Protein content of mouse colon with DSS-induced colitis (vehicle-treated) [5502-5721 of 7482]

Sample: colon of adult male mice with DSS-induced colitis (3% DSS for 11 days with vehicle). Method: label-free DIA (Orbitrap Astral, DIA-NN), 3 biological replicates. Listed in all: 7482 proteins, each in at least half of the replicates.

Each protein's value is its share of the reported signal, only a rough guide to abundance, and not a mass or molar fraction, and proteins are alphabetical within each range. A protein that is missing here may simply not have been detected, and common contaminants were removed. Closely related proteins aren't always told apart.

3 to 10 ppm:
symbol	name
2200002D01Rik	RIKEN cDNA 2200002D01 gene
Abcb8	Mitochondrial potassium channel ATP-binding subunit
Abraxas1	BRCA1-A complex subunit Abraxas 1
Actr5	Actin-related protein 5
Adam9	Disintegrin and metalloproteinase domain-containing protein 9
Adck5	AarF domain containing kinase 5
Afg2b	ATPase family gene 2 protein homolog B
Aftph	Aftiphilin
Agfg2	Arf-GAP domain and FG repeat-containing protein 2
Aida	Axin interactor, dorsalization-associated protein
Alkbh5	RNA demethylase ALKBH5
Alox5	Polyunsaturated fatty acid 5-lipoxygenase
Angel2	Protein angel homolog 2
Arhgef17	Rho guanine nucleotide exchange factor 17
Arl8a	ADP-ribosylation factor-like protein 8A
Arrb2	Beta-arrestin-2
Arsa	Arylsulfatase A
Asap2	Arf-GAP with SH3 domain, ANK repeat and PH domain-containing protein 2
Atp9a	Probable phospholipid-transporting ATPase IIA
Bcl7b	B-cell CLL/lymphoma 7 protein family member B
Bcs1l	Mitochondrial chaperone BCS1
Bloc1s5	Biogenesis of lysosome-related organelles complex 1 subunit 5
Bms1	BMS1 homolog, ribosome assembly protein (Yeast)
Brd1	Bromodomain-containing protein 1
Brd2	Bromodomain-containing protein 2
Brms1	Breast cancer metastasis-suppressor 1 homolog
Cdk17	Cyclin-dependent kinase 17
Cdk4	Cyclin-dependent kinase 4
Champ1	Chromosome alignment-maintaining phosphoprotein 1
Chd2	Chromodomain-helicase-DNA-binding protein 2
Chek2	Serine/threonine-protein kinase Chk2
Chmp7	Charged multivesicular body protein 7
Cldnd1	Claudin domain-containing protein 1
Cnbp	CCHC-type zinc finger nucleic acid binding protein
Cnksr1	Connector enhancer of kinase suppressor of Ras 1
Creb1	Cyclic AMP-responsive element-binding protein 1
Csnk1g1	Casein kinase I isoform gamma-1
Ctcf	Transcriptional repressor CTCF
Cyp4f13	Cytochrome P450 CYP4F13
Cyth4	Cytohesin-4
Daglb	Diacylglycerol lipase-beta
Ddx50	ATP-dependent RNA helicase DDX50
Dhcr24	Delta(24)-sterol reductase
Dhx37	RNA helicase
Dicer1	Endoribonuclease Dicer
Dip2c	Dip2c protein
Dnaaf5	Dynein axonemal assembly factor 5
E2f4	Transcription factor E2F4
Ebna1bp2	Probable rRNA-processing protein EBP2
Ehmt2	Euchromatic histone lysine N-methyltransferase 2
Eif4ebp2	Eukaryotic translation initiation factor 4E-binding protein 2
Eloa	Elongin-A
Elp4	Elongator complex protein 4
Emilin2	EMILIN-2
Enpp5	Ectonucleotide pyrophosphatase/phosphodiesterase family member 5
Ercc2	General transcription and DNA repair factor IIH helicase subunit XPD
Ezh2	Histone-lysine N-methyltransferase EZH2
Fam32a	Protein FAM32A
Fars2	Phenylalanine--tRNA ligase, mitochondrial
Fbxl20	F-box/LRR-repeat protein 20
Fiz1	Flt3-interacting zinc finger protein 1
Fmn1	Formin-1
Fmnl2	Formin-like protein 2
Fmo5	Flavin-containing monooxygenase 5
Fnbp1l	Formin-binding protein 1-like
Ftsj3	pre-rRNA 2'-O-ribose RNA methyltransferase FTSJ3
Gabarap	Gamma-aminobutyric acid receptor-associated protein
Gcc1	GRIP and coiled-coil domain-containing protein 1
Gdpgp1	GDP-D-glucose phosphorylase 1
Ggct	Gamma-glutamylcyclotransferase
Gimap7	GTPase, IMAP family member 7
Gins4	DNA replication complex GINS protein SLD5
Gnl2	Nucleolar GTP-binding protein 2
Gsdme	Gasdermin-E
Gtf3c4	General transcription factor 3C polypeptide 4
Gtf3c5	General transcription factor 3C polypeptide 5
Gxylt1	Glucoside xylosyltransferase 1
Hgfac	Hepatocyte growth factor activator serine protease
Hgh1	Protein HGH1 homolog
Ift22	Intraflagellar transport protein 22 homolog
Ighv1-22	Immunoglobulin heavy variable 1-22
Ighv1-74	Immunoglobulin heavy variable V1-74
Ighv5-9-1	Immunoglobulin heavy variable 5-9-1
Igkv6-32	Immunoglobulin kappa variable 6-32
Ikzf1	DNA-binding protein Ikaros
Ildr1	Immunoglobulin-like domain-containing receptor 1
Insr	Insulin receptor
Ints14	Integrator complex subunit 14
Ip6k1	Inositol hexakisphosphate kinase 1
Iqsec2	IQ motif and SEC7 domain-containing protein 2
Isoc2a	Isochorismatase domain-containing protein 2A
Itgb2l	Integrin beta-2-like protein
Itpr2	Inositol 1,4,5-trisphosphate-gated calcium channel ITPR2
Jmjd8	JmjC domain-containing protein 8
Kifbp	KIF-binding protein
Kirrel1	Kin of IRRE-like protein 1
Klc2	Kinesin light chain
L3hypdh	Trans-L-3-hydroxyproline dehydratase
Lcat	Phosphatidylcholine-sterol acyltransferase
Lyrm4	LYR motif-containing protein 4
Map4k4	non-specific serine/threonine protein kinase
Mapk8	Stress-activated protein kinase JNK
Marchf5	E3 ubiquitin-protein ligase MARCHF5
Mark3	MAP/microtubule affinity-regulating kinase 3
Meak7	MTOR-associated protein MEAK7
Med9	Mediator of RNA polymerase II transcription subunit 9
Mgat5	Alpha-1,6-mannosylglycoprotein 6-beta-N-acetylglucosaminyltransferase A
Mical2	[F-actin]-monooxygenase MICAL2
Mocs2	Molybdopterin synthase sulfur carrier subunit
Mtmr1	Phosphatidylinositol-3-phosphate phosphatase MTMR1
Mtmr7	Phosphatidylinositol-3-phosphate phosphatase MTMR7
Mtnd1	NADH-ubiquinone oxidoreductase chain 1
Myo7a	Unconventional myosin-VIIa
Nbea	Neurobeachin
Ncoa1	Nuclear receptor coactivator 1
Ndufaf3	NADH dehydrogenase [ubiquinone] 1 alpha subcomplex assembly factor 3
Ngdn	Neuroguidin
Ngef	Ephexin-1
Nnmt	Nicotinamide N-methyltransferase
Nol4l	Nucleolar protein 4-like
Nol8	Nucleolar protein 8
Nup188	Nucleoporin NUP188
Nup42	Nucleoporin NUP42
Osbpl7	Oxysterol-binding protein
Osmr	Oncostatin-M-specific receptor subunit beta
Pan3	PAN2-PAN3 deadenylation complex subunit Pan3
Parp10	Protein mono-ADP-ribosyltransferase PARP10
Pbk	Lymphokine-activated killer T-cell-originated protein kinase
Pcsk2	Neuroendocrine convertase 2
Pdp2	[Pyruvate dehydrogenase [acetyl-transferring]]-phosphatase 2, mitochondrial
Pdpn	Podoplanin
Pdzd8	PDZ domain-containing protein 8
Pgpep1	Pyroglutamyl-peptidase 1
Pick1	PRKCA-binding protein
Pik3ap1	Phosphoinositide 3-kinase adapter protein 1
Pik3ca	Phosphatidylinositol 4,5-bisphosphate 3-kinase catalytic subunit alpha isoform
Pkd2	Polycystin-2
Pnpla2	Patatin-like phospholipase domain-containing protein 2
Podxl	Podocalyxin
Pop1	Processing of 1, ribonuclease P/MRP family, (S. cerevisiae)
Ppfibp2	Liprin-beta-2
Ppp2r2d	Serine/threonine-protein phosphatase 2A 55 kDa regulatory subunit B delta isoform
Prkcb	Protein kinase C beta type
Pros1	Vitamin K-dependent protein S
Pten	Phosphatidylinositol 3,4,5-trisphosphate 3-phosphatase and dual-specificity protein phosphatase PTEN
Pum2	Pumilio RNA-binding family member 2
Rabep1	Rab GTPase-binding effector protein 1
Ralgapa1	Ral GTPase activating protein, alpha subunit 1
Rap1gap2	Rap1 GTPase-activating protein 2
Rbfox2	RNA binding protein fox-1 homolog 2
Rbm33	RNA-binding protein 33
Rgs14	Regulator of G-protein signaling 14
Rnf181	E3 ubiquitin-protein ligase RNF181
Rnf20	E3 ubiquitin-protein ligase BRE1A
Rpl37	Large ribosomal subunit protein eL37
Rtp4	Receptor-transporting protein 4
Rxra	Retinoic acid receptor RXR-alpha
Scrn1	Secernin-1
Scyl3	Protein-associating with the carboxyl-terminal domain of ezrin
Sel1l3	Protein sel-1 homolog 3
Sema4a	Semaphorin-4A
Serpinb6b	NK13
Sfxn5	Sideroflexin-5
Siae	Sialate O-acetylesterase
Sipa1	Signal-induced proliferation associated gene 1
Slc37a4	Solute carrier family 37 (glucose-6-phosphate transporter), member 4
Slfn1	Schlafen family member 1
Slu7	Pre-mRNA-splicing factor SLU7
Smim8	Small integral membrane protein 8
Smpdl3b	Acid sphingomyelinase-like phosphodiesterase 3b
Smyd5	Protein-lysine N-trimethyltransferase SMYD5
Snph	Syntaphilin
Snta1	Syntrophin, acidic 1
Snx15	Sorting nexin-15
Spats2l	SPATS2-like protein
Spi1	Transcription factor PU.1
Spryd7	SPRY domain-containing protein 7
Ss18	Protein SSXT
St3gal1	CMP-N-acetylneuraminate-beta-galactosamide-alpha-2,3-sialyltransferase 1
Stx2	Syntaxin 2
Suz12	Polycomb protein Suz12
Syngr3	Synaptogyrin-3
Tapt1	Transmembrane anterior posterior transformation protein 1
Tbc1d4	TBC1 domain family member 4
Tbck	TBC domain-containing protein kinase-like protein
Tdg	G/T mismatch-specific thymine DNA glycosylase
Tgfbr3	Transforming growth factor, beta receptor III
Thap4	Peroxynitrite isomerase THAP4
Tle3	Transducin-like enhancer protein 3
Tle5	TLE family member 5
Tmem120a	Transmembrane protein 120A
Tmem87b	Transmembrane protein 87B
Tmub1	Transmembrane and ubiquitin-like domain-containing protein 1
Tom1l1	TOM1-like protein 1
Tp53bp1	TP53-binding protein 1
Trafd1	TRAF-type zinc finger domain-containing protein 1
Trappc2l	Trafficking protein particle complex subunit 2-like protein
Trim21	RING-type E3 ubiquitin transferase
Trim36	E3 ubiquitin-protein ligase Trim36
Tssc4	U5 small nuclear ribonucleoprotein TSSC4
Ttc4	Tetratricopeptide repeat protein 4
Tubgcp3	Gamma-tubulin complex component 3
Txndc11	Thioredoxin domain-containing protein 11
Ubqln4	Ubiquilin-4
Uqcc3	Ubiquinol-cytochrome-c reductase complex assembly factor 3
Usp3	Ubiquitin carboxyl-terminal hydrolase 3
Usp43	Ubiquitin carboxyl-terminal hydrolase 43
Vdr	Vitamin D3 receptor
Vps26c	Vacuolar protein sorting-associated protein 26C
Vps37a	Vacuolar protein sorting-associated protein 37A
Vps37c	Vacuolar protein sorting-associated protein 37C
Vps41	Vacuolar protein sorting-associated protein 41 homolog
Vrk2	Serine/threonine-protein kinase VRK2
Wac	WW domain-containing adapter protein with coiled-coil
Wdr13	WD repeat-containing protein 13
Wdr6	tRNA (34-2'-O)-methyltransferase regulator WDR6
Wls	Protein wntless homolog
Zdhhc5	Palmitoyltransferase ZDHHC5
Zfp36l1	mRNA decay activator protein ZFP36L1
Zng1	Zinc-regulated GTPase metalloprotein activator 1